# Trypanosoma cruzi Tc00.1047053509911.90 – Peptidase, putative

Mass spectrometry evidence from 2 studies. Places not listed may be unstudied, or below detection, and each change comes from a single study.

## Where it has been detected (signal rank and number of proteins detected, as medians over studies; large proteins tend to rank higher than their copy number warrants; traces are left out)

epimastigotes [#2100 of 7500 (1 study)]

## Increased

amastigotes vs epimastigotes, in Trypanosoma cruzi Sylvio X10 amastigotes purified from infected H9-C2 cardiomyocyte cultures vs Trypanosoma cruzi Sylvio X10 epimastigotes from axenic culture: 1.8x (n=4)
cell-derived trypomastigotes vs epimastigotes, in Trypanosoma cruzi Sylvio X10 cell culture-derived trypomastigotes from infected H9-C2 cardiomyocyte cultures vs Trypanosoma cruzi Sylvio X10 epimastigotes from axenic culture: 2.4x (n=4)